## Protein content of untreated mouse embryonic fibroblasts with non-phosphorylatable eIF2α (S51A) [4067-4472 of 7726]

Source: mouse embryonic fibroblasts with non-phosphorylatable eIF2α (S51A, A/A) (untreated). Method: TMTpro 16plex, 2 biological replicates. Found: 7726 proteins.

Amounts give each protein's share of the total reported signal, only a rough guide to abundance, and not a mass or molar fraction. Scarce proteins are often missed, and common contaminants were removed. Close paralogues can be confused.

- Rchy1 – RING finger and CHY zinc finger domain-containing protein 1: 42 ppm
- Ghitm – Growth hormone-inducible transmembrane protein: 42 ppm
- Sass6 – Spindle assembly abnormal protein 6 homolog: 42 ppm
- Ube4a – Ubiquitin conjugation factor E4 A: 42 ppm
- Chd9 – Chromodomain-helicase-DNA-binding protein 9: 42 ppm
- Tpst2 – Protein-tyrosine sulfotransferase 2: 42 ppm
- Commd10 – COMM domain-containing protein 10: 42 ppm
- Spcs1 – Signal peptidase complex subunit 1: 42 ppm
- Pitpnm1 – Membrane-associated phosphatidylinositol transfer protein 1: 42 ppm
- Myl9 – Myosin regulatory light polypeptide 9: 41 ppm
- Fer – Tyrosine-protein kinase Fer: 41 ppm
- P3h3 – Prolyl 3-hydroxylase 3: 41 ppm
- Mvb12a – Multivesicular body subunit 12A: 41 ppm
- Zfc3h1 – Zinc finger, C3H1-type containing: 41 ppm
- Tmed7 – Transmembrane emp24 domain-containing protein 7: 41 ppm
- Med11 – Mediator of RNA polymerase II transcription subunit 11: 41 ppm
- Ndufs4 – NADH dehydrogenase [ubiquinone] iron-sulfur protein 4, mitochondrial: 41 ppm
- Dad1 – Dolichyl-diphosphooligosaccharide--protein glycosyltransferase subunit DAD1: 41 ppm
- Epg5 – Ectopic P granules protein 5 homolog: 41 ppm
- Med24 – Mediator of RNA polymerase II transcription subunit 24: 41 ppm
- Rad54b – DNA repair and recombination protein RAD54B: 41 ppm
- Elf1 – ETS-related transcription factor Elf-1: 41 ppm
- Selenos – Selenoprotein S: 41 ppm
- Phpt1 – 14 kDa phosphohistidine phosphatase: 41 ppm
- Ddah2 – Putative hydrolase DDAH2: 41 ppm
- Tut1 – Speckle targeted PIP5K1A-regulated poly(A) polymerase: 41 ppm
- Etnk1 – Ethanolamine kinase 1: 41 ppm
- Mark3 – MAP/microtubule affinity-regulating kinase 3: 41 ppm
- Elp6 – Elongator complex protein 6: 41 ppm
- Rab31 – Ras-related protein Rab-31: 41 ppm
- Bcap29 – B-cell receptor-associated protein 29: 41 ppm
- Gcdh – Glutaryl-CoA dehydrogenase, mitochondrial: 41 ppm
- Bola3 – BolA-like protein 3: 41 ppm
- Pmm1 – Phosphomannomutase 1: 41 ppm
- Cnot7 – CCR4-NOT transcription complex subunit 7: 41 ppm
- Gemin2 – Gem-associated protein 2: 41 ppm
- Uvrag – UV radiation resistance-associated protein: 41 ppm
- Slirp – SRA stem-loop-interacting RNA-binding protein, mitochondrial: 41 ppm
- Itgb5 – Integrin beta-5: 41 ppm
- Ccs – Copper chaperone for superoxide dismutase: 41 ppm
- Naf1 – H/ACA ribonucleoprotein complex non-core subunit NAF1: 41 ppm
- Txnl4a – Thioredoxin-like protein 4A: 41 ppm
- Limd1 – LIM domain-containing protein 1: 41 ppm
- Palm – Paralemmin-1: 41 ppm
- Nmt2 – Glycylpeptide N-tetradecanoyltransferase 2: 41 ppm
- Il1rap – Interleukin-1 receptor accessory protein: 41 ppm
- Ddx49 – Probable ATP-dependent RNA helicase DDX49: 41 ppm
- Ttc9c – Tetratricopeptide repeat protein 9C: 41 ppm
- Fndc3a – Fibronectin type-III domain-containing protein 3A: 41 ppm
- Fbll1 – RNA 2'-O-methyltransferase FBLL1: 41 ppm
- Imp3 – U3 small nucleolar ribonucleoprotein protein IMP3: 41 ppm
- Emilin1 – EMILIN-1: 41 ppm
- Sgf29 – SAGA-associated factor 29: 41 ppm
- Ndufb6 – NADH dehydrogenase [ubiquinone] 1 beta subcomplex subunit 6: 40 ppm
- Plaur – Urokinase plasminogen activator surface receptor: 40 ppm
- Dr1 – Protein Dr1: 40 ppm
- N4bp1 – NEDD4-binding protein 1: 40 ppm
- Isoc1 – Isochorismatase domain-containing protein 1: 40 ppm
- Ufc1 – Ubiquitin-fold modifier-conjugating enzyme 1: 40 ppm
- Med10 – Mediator of RNA polymerase II transcription subunit 10: 40 ppm
- Ndufaf1 – Complex I intermediate-associated protein 30, mitochondrial: 40 ppm
- Actr8 – Actin-related protein 8: 40 ppm
- Washc3 – WASH complex subunit 3: 40 ppm
- Polr1h – DNA-directed RNA polymerase I subunit RPA12: 40 ppm
- Parl – Presenilin-associated rhomboid-like protein, mitochondrial: 40 ppm
- Alg8 – Dolichyl pyrophosphate Glc1Man9GlcNAc2 alpha-1,3-glucosyltransferase: 40 ppm
- Ube2r2 – Ubiquitin-conjugating enzyme E2 R2: 40 ppm
- Med27 – Mediator of RNA polymerase II transcription subunit 27: 40 ppm
- Dpy30 – Protein dpy-30 homolog: 40 ppm
- Reps1 – RalBP1-associated Eps domain-containing protein 1: 40 ppm
- Hook2 – Protein Hook homolog 2: 40 ppm
- Mrps10 – Small ribosomal subunit protein uS10m: 40 ppm
- Stx8 – Syntaxin-8: 40 ppm
- Ssna1 – Microtubule nucleation factor SSNA1: 40 ppm
- Ndufv3 – NADH:ubiquinone oxidoreductase core subunit V3: 40 ppm
- Tatdn1 – Deoxyribonuclease TATDN1: 40 ppm
- Nsrp1 – Nuclear speckle splicing regulatory protein 1: 40 ppm
- Tab1 – TGF-beta-activated kinase 1 and MAP3K7-binding protein 1: 40 ppm
- Kat2a – Histone acetyltransferase KAT2A: 40 ppm
- Pold2 – DNA polymerase delta subunit 2: 40 ppm
- Pten – Phosphatidylinositol 3,4,5-trisphosphate 3-phosphatase and dual-specificity protein phosphatase PTEN: 40 ppm
- Slc35b2 – Adenosine 3'-phospho 5'-phosphosulfate transporter 1: 40 ppm
- Mettl3 – N(6)-adenosine-methyltransferase catalytic subunit METTL3: 40 ppm
- Ca13 – Carbonic anhydrase 13: 40 ppm
- Tnrc6a – Trinucleotide repeat-containing gene 6A protein: 40 ppm
- Sdc4 – Syndecan-4: 40 ppm
- Carmil1 – F-actin-uncapping protein LRRC16A: 40 ppm
- Bid – BH3-interacting domain death agonist: 40 ppm
- Camkk2 – Calcium/calmodulin-dependent protein kinase kinase 2: 40 ppm
- Eef1akmt1 – EEF1A lysine methyltransferase 1: 40 ppm
- Abhd6 – Monoacylglycerol lipase ABHD6: 40 ppm
- Lancl1 – Glutathione S-transferase LANCL1: 40 ppm
- Mcrs1 – Microspherule protein 1: 40 ppm
- Chmp1a – Charged multivesicular body protein 1a: 40 ppm
- Gadd45gip1 – Large ribosomal subunit protein mL64: 40 ppm
- Bcl7b – B-cell CLL/lymphoma 7 protein family member B: 40 ppm
- Myo15a – Unconventional myosin-XV: 40 ppm
- Emb – Embigin: 40 ppm
- Edrf1 – Erythroid differentiation-related factor 1: 40 ppm
- Ptar1 – Protein prenyltransferase alpha subunit repeat containing 1: 40 ppm
- Oxnad1 – Oxidoreductase NAD-binding domain-containing protein 1: 40 ppm
- Haus4 – HAUS augmin-like complex subunit 4: 40 ppm
- Ints5 – Integrator complex subunit 5: 40 ppm
- Ahcyl2 – Putative adenosylhomocysteinase 3: 40 ppm
- Tubb1 – Tubulin beta-1 chain: 40 ppm
- Unk – RING finger protein unkempt homolog: 40 ppm
- Glul – Glutamine synthetase: 39 ppm
- Sufu – Suppressor of fused homolog: 39 ppm
- Gmppb – Mannose-1-phosphate guanylyltransferase catalytic subunit beta: 39 ppm
- Rlim – E3 ubiquitin-protein ligase RLIM: 39 ppm
- Ubp1 – Upstream-binding protein 1: 39 ppm
- Colec12 – Collectin-12: 39 ppm
- Mrpl9 – Large ribosomal subunit protein bL9m: 39 ppm
- Tgoln1/Tgoln2 – Trans-Golgi network integral membrane protein 1: 39 ppm
- Rragc/Rragd – Ras-related GTP-binding protein C: 39 ppm
- Crip2 – Cysteine-rich protein 2: 39 ppm
- Taf4 – TATA-box binding protein associated factor 4: 39 ppm
- Kctd5 – BTB/POZ domain-containing protein KCTD5: 39 ppm
- Oard1 – ADP-ribose glycohydrolase OARD1: 39 ppm
- Gan – Gigaxonin: 39 ppm
- Fbxo22 – F-box only protein 22: 39 ppm
- Arhgef5 – Rho guanine nucleotide exchange factor 5: 39 ppm
- Ube2j1 – Ubiquitin-conjugating enzyme E2 J1: 39 ppm
- Tab2 – TGF-beta-activated kinase 1 and MAP3K7-binding protein 2: 39 ppm
- Ptgr3 – Prostaglandin reductase-3: 39 ppm
- Uqcrq – Cytochrome b-c1 complex subunit 8: 39 ppm
- Rpp40 – Ribonuclease P protein subunit p40: 39 ppm
- Mlf2 – Myeloid leukemia factor 2: 39 ppm
- Emc4 – ER membrane protein complex subunit 4: 39 ppm
- Akr1e2 – 1,5-anhydro-D-fructose reductase: 39 ppm
- Cdca2 – Cell division cycle-associated protein 2: 39 ppm
- Ccdc146 – Coiled-coil domain-containing protein 146: 39 ppm
- Kalrn – Kalirin: 39 ppm
- Alpl – Alkaline phosphatase, tissue-nonspecific isozyme: 39 ppm
- Osbpl2 – Oxysterol-binding protein-related protein 2: 39 ppm
- Camsap2 – Calmodulin-regulated spectrin-associated protein 2: 39 ppm
- Cisd3 – CDGSH iron-sulfur domain-containing protein 3, mitochondrial: 39 ppm
- Cox19 – Cytochrome c oxidase assembly protein COX19: 39 ppm
- Flad1 – FAD synthase: 39 ppm
- Stambp – STAM-binding protein: 39 ppm
- Wdr81 – WD repeat-containing protein 81: 39 ppm
- Ifrd2 – Interferon-related developmental regulator 2: 39 ppm
- Bcas3 – BCAS3 microtubule associated cell migration factor: 39 ppm
- Chid1 – Chitinase domain-containing protein 1: 39 ppm
- Phc2 – Polyhomeotic-like protein 2: 39 ppm
- Lox – Protein-lysine 6-oxidase: 38 ppm
- Pcyt2 – Ethanolamine-phosphate cytidylyltransferase: 38 ppm
- Vps37b – Vacuolar protein sorting-associated protein 37B: 38 ppm
- Mcat – Malonyl-CoA-acyl carrier protein transacylase, mitochondrial: 38 ppm
- Nxt1 – NTF2-related export protein 1: 38 ppm
- GRK6 – G protein-coupled receptor kinase: 38 ppm
- Stx6 – Syntaxin-6: 38 ppm
- Gap43 – Neuromodulin: 38 ppm
- LOC72520 – LOC72520 protein: 38 ppm
- Rpusd2 – Pseudouridylate synthase RPUSD2: 38 ppm
- Cd63 – CD63 antigen: 38 ppm
- Akap10 – A-kinase anchor protein 10, mitochondrial: 38 ppm
- Med21 – Mediator of RNA polymerase II transcription subunit 21: 38 ppm
- Sil1 – Nucleotide exchange factor SIL1: 38 ppm
- Pole4 – DNA polymerase epsilon subunit 4: 38 ppm
- Q8C3W1 – Uncharacterized protein C1orf198 homolog: 38 ppm
- Meaf6 – Chromatin modification-related protein MEAF6: 38 ppm
- Hspa2 – Heat shock-related 70 kDa protein 2: 38 ppm
- Trmt13 – tRNA:m(4)X modification enzyme TRM13 homolog: 38 ppm
- Pdcd2l – Programmed cell death protein 2-like: 38 ppm
- Trpv4 – Transient receptor potential cation channel subfamily V member 4: 38 ppm
- Ndufb8 – NADH dehydrogenase [ubiquinone] 1 beta subcomplex subunit 8, mitochondrial: 38 ppm
- Lrrc42 – Leucine-rich repeat-containing protein 42: 38 ppm
- Poglut3 – Protein O-glucosyltransferase 3: 38 ppm
- H1f10 – H1 histone family, member X: 38 ppm
- Plekha5 – Pleckstrin homology domain containing, family A member 5: 38 ppm
- Baz2a – Bromodomain adjacent to zinc finger domain protein 2A: 38 ppm
- Mfsd10 – Major facilitator superfamily domain-containing protein 10: 38 ppm
- Runx2 – Runt-related transcription factor 2: 38 ppm
- Bud23 – 18S rRNA (guanine-N(7))-methyltransferase: 38 ppm
- Lmcd1 – LIM and cysteine-rich domains protein 1: 38 ppm
- Lrrc41 – Leucine-rich repeat-containing protein 41: 38 ppm
- Otulin – Ubiquitin thioesterase otulin: 38 ppm
- Cep43 – Centrosomal protein 43: 38 ppm
- Dtx2 – Probable E3 ubiquitin-protein ligase DTX2: 38 ppm
- Cdk14 – Cyclin-dependent kinase 14: 38 ppm
- Rc3h1 – Roquin-1: 38 ppm
- Ankrd13a – Ankyrin repeat domain-containing protein 13A: 38 ppm
- Ndufa6 – NADH dehydrogenase [ubiquinone] 1 alpha subcomplex subunit 6: 38 ppm
- Rbx1 – E3 ubiquitin-protein ligase RBX1: 38 ppm
- Bri3bp – BRI3-binding protein: 38 ppm
- Ube2e2 – Ubiquitin-conjugating enzyme E2 E2: 38 ppm
- Hps5 – BLOC-2 complex member HPS5: 38 ppm
- Mnd1 – Meiotic nuclear division protein 1 homolog: 38 ppm
- Oas2 – 2'-5'-oligoadenylate synthase 2: 38 ppm
- Mbd2 – Methyl-CpG-binding domain protein 2: 38 ppm
- Sgo2a – Shugoshin 2A: 38 ppm
- Sorbs3 – Vinexin: 38 ppm
- Yy1 – Transcriptional repressor protein YY1: 38 ppm
- Tor1a – Torsin-1A: 38 ppm
- Pip4k2c – Phosphatidylinositol 5-phosphate 4-kinase type-2 gamma: 38 ppm
- Praf2 – PRA1 family protein 2: 38 ppm
- Cd82 – CD82 antigen: 38 ppm
- Mepce – 7SK snRNA methylphosphate capping enzyme: 38 ppm
- Vps72 – Vacuolar protein sorting-associated protein 72 homolog: 38 ppm
- Esco2 – N-acetyltransferase ESCO2: 38 ppm
- Mtch1 – Mitochondrial carrier homolog 1: 38 ppm
- Lsm5 – U6 snRNA-associated Sm-like protein LSm5: 38 ppm
- Smad3 – Mothers against decapentaplegic homolog 3: 38 ppm
- Pomgnt1 – Protein O-linked-mannose beta-1,2-N-acetylglucosaminyltransferase 1: 38 ppm
- Sar1b – Small COPII coat GTPase SAR1B: 38 ppm
- Ifi47 – GTP-binding protein: 38 ppm
- Fsaf1 – 40S small subunit processome assembly factor 1: 37 ppm
- Polr3d – DNA-directed RNA polymerase III subunit RPC4: 37 ppm
- Fcsk – L-fucose kinase: 37 ppm
- Ddx28 – Probable ATP-dependent RNA helicase DDX28: 37 ppm
- Eef1akmt4 – EEF1A lysine methyltransferase 4: 37 ppm
- Ccdc137 – Coiled-coil domain-containing protein 137: 37 ppm
- Bcr – Breakpoint cluster region protein: 37 ppm
- Man2b2 – Epididymis-specific alpha-mannosidase: 37 ppm
- Faah – Fatty-acid amide hydrolase 1: 37 ppm
- Znf330 – Zinc finger protein 330: 37 ppm
- Bnip2 – BCL2/adenovirus E1B 19 kDa protein-interacting protein 2: 37 ppm
- Efcab14 – EF-hand calcium-binding domain-containing protein 14: 37 ppm
- Pkd2 – Polycystin-2: 37 ppm
- Usp1 – Ubiquitin carboxyl-terminal hydrolase 1: 37 ppm
- Cavin4 – Caveolae-associated protein 4: 37 ppm
- Tarbp1 – tRNA (guanosine(18)-2'-O)-methyltransferase TARBP1: 37 ppm
- Stard13 – StAR-related lipid transfer protein 13: 37 ppm
- Lin9 – Protein lin-9 homolog: 37 ppm
- Smurf2 – E3 ubiquitin-protein ligase SMURF2: 37 ppm
- Npc1 – NPC intracellular cholesterol transporter 1: 37 ppm
- Epc1 – Enhancer of polycomb homolog 1: 37 ppm
- Capn7 – Calpain-7: 37 ppm
- Klhl11 – Kelch-like protein 11: 37 ppm
- Isca2 – Iron-sulfur cluster assembly 2 homolog, mitochondrial: 37 ppm
- Lars2 – Probable leucine--tRNA ligase, mitochondrial: 37 ppm
- Ppp1cc – Serine/threonine-protein phosphatase PP1-gamma catalytic subunit: 37 ppm
- Lemd2 – LEM domain-containing protein 2: 37 ppm
- Ciz1 – CDKN1A interacting zinc finger protein 1: 37 ppm
- Paxip1 – PAX-interacting protein 1: 37 ppm
- Evi5 – Ecotropic viral integration site 5 protein: 37 ppm
- Thg1l – Probable tRNA(His) guanylyltransferase: 37 ppm
- Nck2 – Cytoplasmic protein NCK2: 37 ppm
- Rpap2 – Putative RNA polymerase II subunit B1 CTD phosphatase Rpap2: 37 ppm
- Tm9sf1 – Transmembrane 9 superfamily member 1: 37 ppm
- Fdft1 – Squalene synthase: 37 ppm
- Txndc17 – Thioredoxin domain-containing protein 17: 37 ppm
- Vps37a – Vacuolar protein sorting-associated protein 37A: 37 ppm
- Lgals8 – Galectin-8: 37 ppm
- Efr3a – Protein EFR3 homolog A: 37 ppm
- Cnot2 – CCR4-NOT transcription complex subunit 2: 37 ppm
- Abcb10 – ATP-binding cassette sub-family B member 10, mitochondrial: 37 ppm
- Snrpe – Small nuclear ribonucleoprotein E: 37 ppm
- Gtpbp10 – GTP-binding protein 10: 37 ppm
- Ercc1 – DNA excision repair protein ERCC-1: 36 ppm
- Tsc1 – Hamartin: 36 ppm
- Ecsit – Evolutionarily conserved signaling intermediate in Toll pathway, mitochondrial: 36 ppm
- Cox7a2l – Cytochrome c oxidase subunit 7A2-like, mitochondrial: 36 ppm
- Sepsecs – O-phosphoseryl-tRNA(Sec) selenium transferase: 36 ppm
- Anks1 – Ankyrin repeat and SAM domain-containing protein 1A: 36 ppm
- Ngly1 – Peptide-N(4)-(N-acetyl-beta-glucosaminyl)asparagine amidase: 36 ppm
- Scaf4 – SR-related and CTD-associated factor 4: 36 ppm
- Tp53bp2 – Apoptosis-stimulating of p53 protein 2: 36 ppm
- Ube2g1 – Ubiquitin-conjugating enzyme E2 G1: 36 ppm
- Ndufs5 – NADH dehydrogenase [ubiquinone] iron-sulfur protein 5: 36 ppm
- Ppp1r37 – Protein phosphatase 1 regulatory subunit 37: 36 ppm
- C1d – Nuclear nucleic acid-binding protein C1D: 36 ppm
- Dab2ip – Disabled homolog 2-interacting protein: 36 ppm
- Tmx2 – Thioredoxin-related transmembrane protein 2: 36 ppm
- Prps2 – Ribose-phosphate pyrophosphokinase 2: 36 ppm
- Septin6 – Septin-6: 36 ppm
- Nudt2 – Bis(5'-nucleosyl)-tetraphosphatase [asymmetrical]: 36 ppm
- Snca – Alpha-synuclein: 36 ppm
- Wdr37 – WD repeat-containing protein 37: 36 ppm
- Aurka – Aurora kinase A: 36 ppm
- Abl2 – Tyrosine-protein kinase ABL2: 36 ppm
- Bltp3b – Bridge-like lipid transfer protein family member 3B: 36 ppm
- Arl14ep – ARL14 effector protein: 36 ppm
- Commd1 – COMM domain-containing protein 1: 36 ppm
- Yipf3 – Protein YIPF3: 36 ppm
- Git1 – ARF GTPase-activating protein GIT1: 36 ppm
- Polr1f – DNA-directed RNA polymerase I subunit RPA43: 36 ppm
- Araf – Serine/threonine-protein kinase A-Raf: 36 ppm
- Med9 – Mediator of RNA polymerase II transcription subunit 9: 36 ppm
- Timm21 – Mitochondrial import inner membrane translocase subunit Tim21: 36 ppm
- Zbtb8os – Protein archease: 36 ppm
- Bcl9l – B-cell CLL/lymphoma 9-like protein: 36 ppm
- Eri3 – ERI1 exoribonuclease 3: 36 ppm
- Mapk8 – Mitogen-activated protein kinase: 36 ppm
- Sting1 – Stimulator of interferon genes protein: 36 ppm
- Abitram – Protein Abitram: 36 ppm
- Mpi – Mannose-6-phosphate isomerase: 36 ppm
- Csf1 – Macrophage colony-stimulating factor 1: 36 ppm
- Ttl – Tubulin--tyrosine ligase: 36 ppm
- Itga11 – Integrin alpha-11: 36 ppm
- Lamtor5 – Ragulator complex protein LAMTOR5: 36 ppm
- Chd2 – Chromodomain-helicase-DNA-binding protein 2: 36 ppm
- Gpat4 – Glycerol-3-phosphate acyltransferase 4: 36 ppm
- Pld3 – 5'-3' exonuclease PLD3: 36 ppm
- Wdfy3 – WD repeat and FYVE domain-containing protein 3: 36 ppm
- Znf771 – Zinc finger protein 771: 36 ppm
- Tinagl1 – Tubulointerstitial nephritis antigen-like: 36 ppm
- Cbr2 – Carbonyl reductase [NADPH] 2: 36 ppm
- Tonsl – Tonsoku-like protein: 36 ppm
- Clstn1 – Calsyntenin-1: 36 ppm
- Mef2d – Myocyte-specific enhancer factor 2D: 36 ppm
- Tgfbr2 – TGF-beta receptor type-2: 36 ppm
- Chmp7 – Charged multivesicular body protein 7: 36 ppm
- Tdp1 – Tyrosyl-DNA phosphodiesterase 1: 35 ppm
- Mtx3 – Metaxin: 35 ppm
- Gpat3 – Glycerol-3-phosphate acyltransferase 3: 35 ppm
- Msrb3 – Methionine-R-sulfoxide reductase B3, mitochondrial: 35 ppm
- Kif16b – Kinesin-like protein KIF16B: 35 ppm
- Ttc3 – E3 ubiquitin-protein ligase TTC3: 35 ppm
- Uri1 – Unconventional prefoldin RPB5 interactor: 35 ppm
- Scamp1 – Secretory carrier-associated membrane protein 1: 35 ppm
- Trim24 – Transcription intermediary factor 1-alpha: 35 ppm
- Mrps15 – Small ribosomal subunit protein uS15m: 35 ppm
- Sec14l1 – SEC14-like protein 1: 35 ppm
- Dok1 – Docking protein 1: 35 ppm
- Vma22 – Vacuolar ATPase assembly protein VMA22: 35 ppm
- Hsd17b7 – 3-keto-steroid reductase/17-beta-hydroxysteroid dehydrogenase 7: 35 ppm
- Terf2 – Telomeric repeat-binding factor 2: 35 ppm
- Ttc5 – Tetratricopeptide repeat protein 5: 35 ppm
- Commd8 – COMM domain-containing protein 8: 35 ppm
- Ube2f – NEDD8-conjugating enzyme UBE2F: 35 ppm
- Brpf1 – Peregrin: 35 ppm
- Fignl1 – Fidgetin-like protein 1: 35 ppm
- Taf5 – Transcription initiation factor TFIID subunit 5: 35 ppm
- B3galt6 – Beta-1,3-galactosyltransferase 6: 35 ppm
- Chmp1b2 – Charged multivesicular body protein 1B2: 35 ppm
- Jund – Transcription factor JunD: 35 ppm
- Mrpl16 – Large ribosomal subunit protein uL16m: 35 ppm
- Cacul1 – CDK2-associated and cullin domain-containing protein 1: 35 ppm
- Tmem62 – Transmembrane protein 62: 35 ppm
- Tmem259 – Membralin: 35 ppm
- Clspn – Claspin: 35 ppm
- Aldh5a1 – Succinate-semialdehyde dehydrogenase, mitochondrial: 35 ppm
- Eef1akmt2 – EEF1A lysine methyltransferase 2: 35 ppm
- Tsen15 – tRNA-splicing endonuclease subunit Sen15: 35 ppm
- D8Ertd738e – Leydig cell tumor 10 kDa protein homolog: 35 ppm
- Zfpl1 – Zinc finger protein-like 1: 35 ppm
- Aptx – Aprataxin: 35 ppm
- Nrf1 – Nuclear respiratory factor 1: 35 ppm
- Snta1 – Alpha-1-syntrophin: 35 ppm
- Vps33a – Vacuolar protein sorting-associated protein 33A: 35 ppm
- Agrn – Agrin: 35 ppm
- Pyroxd1 – Pyridine nucleotide-disulfide oxidoreductase domain-containing protein 1: 35 ppm
- Lpgat1 – Acyl-CoA:lysophosphatidylglycerol acyltransferase 1: 35 ppm
- Mier1 – Mesoderm induction early response protein 1: 35 ppm
- Senp7 – Sentrin-specific protease 7: 35 ppm
- Rbmx2 – RNA-binding motif protein, X-linked 2: 35 ppm
- Amfr – E3 ubiquitin-protein ligase AMFR: 35 ppm
- Wwp2 – NEDD4-like E3 ubiquitin-protein ligase WWP2: 35 ppm
- Senp1 – Sentrin-specific protease 1: 35 ppm
- Fntb – Protein farnesyltransferase subunit beta: 35 ppm
- Lrr1 – Leucine-rich repeat protein 1: 35 ppm
- Znf593 – Zinc finger protein 593: 35 ppm
- Sox9 – Transcription factor SOX-9: 35 ppm
- Gng10 – Guanine nucleotide-binding protein G(I)/G(S)/G(O) subunit gamma-10: 35 ppm
- Rint1 – RAD50-interacting protein 1: 35 ppm
- Qtrt1 – Queuine tRNA-ribosyltransferase catalytic subunit 1: 35 ppm
- Pwwp3a – PWWP domain-containing DNA repair factor 3A: 34 ppm
- Mis12 – Protein MIS12 homolog: 34 ppm
- Ago1 – Protein argonaute-1: 34 ppm
- Fxn – Frataxin, mitochondrial: 34 ppm
- Chmp2b – Charged multivesicular body protein 2b: 34 ppm
- Tdp2 – Tyrosyl-DNA phosphodiesterase 2: 34 ppm
- Nsmce4a – Non-structural maintenance of chromosomes element 4: 34 ppm
- Lgmn – Legumain: 34 ppm
- Anapc10 – Anaphase-promoting complex subunit 10: 34 ppm
- Dcun1d5 – DCN1-like protein 5: 34 ppm
- Mff – Mitochondrial fission factor: 34 ppm
- Slc38a10 – Solute carrier family 38 member 10: 34 ppm
- Ankmy2 – Ankyrin repeat and MYND domain-containing protein 2: 34 ppm
- Ampd3 – AMP deaminase 3: 34 ppm
- Selenon – Selenoprotein N: 34 ppm
- Ciao2b – Cytosolic iron-sulfur assembly component 2B: 34 ppm
- Fpgs – Folylpolyglutamate synthase, mitochondrial: 34 ppm
- Vti1b – Vesicle transport through interaction with t-SNAREs homolog 1B: 34 ppm
- Zmat2 – Zinc finger matrin-type protein 2: 34 ppm
- Tmem30a – Cell cycle control protein 50A: 34 ppm
- Aifm2 – Ferroptosis suppressor protein 1: 34 ppm
- Uevld – Ubiquitin-conjugating enzyme E2 variant 3: 34 ppm
- Yeats2 – YEATS domain-containing protein 2: 34 ppm
- Nfx1 – Transcriptional repressor NF-X1: 34 ppm
- Pip4p2 – Type 2 phosphatidylinositol 4,5-bisphosphate 4-phosphatase: 34 ppm
- Synj2bp – Synaptojanin-2-binding protein: 34 ppm
- Tfb2m – Dimethyladenosine transferase 2, mitochondrial: 34 ppm
- Casc3 – Protein CASC3: 34 ppm
- Lrrc20 – Leucine-rich repeat-containing protein 20: 34 ppm
- Mrps18b – Small ribosomal subunit protein mS40: 34 ppm
- Ftsj1 – tRNA (cytidine(32)/guanosine(34)-2'-O)-methyltransferase: 34 ppm
- Erbb2 – Receptor tyrosine-protein kinase erbB-2: 34 ppm
- Bnip1 – Vesicle transport protein SEC20: 34 ppm
- Prxl2a – Peroxiredoxin-like 2A: 34 ppm
- Fkbp1a – Peptidyl-prolyl cis-trans isomerase FKBP1A: 34 ppm
- Tipin – TIMELESS-interacting protein: 34 ppm
- Daxx – Death domain-associated protein 6: 34 ppm
- Carhsp1 – Calcium-regulated heat stable protein 1: 34 ppm
- Dnmt3a – DNA (cytosine-5)-methyltransferase 3A: 34 ppm
- Lig4 – DNA ligase 4: 34 ppm
- Psmf1 – Proteasome inhibitor PI31 subunit: 34 ppm
- Pde12 – 2',5'-phosphodiesterase 12: 34 ppm
- Timp2 – Metalloproteinase inhibitor 2: 34 ppm
- Mrps2 – Small ribosomal subunit protein uS2m: 34 ppm
- Atp6ap2 – Renin receptor: 34 ppm
- Golt1b – Vesicle transport protein GOT1B: 34 ppm
- Foxc1 – Forkhead box protein C1: 34 ppm
- Lmbrd2 – G-protein coupled receptor-associated protein LMBRD2: 34 ppm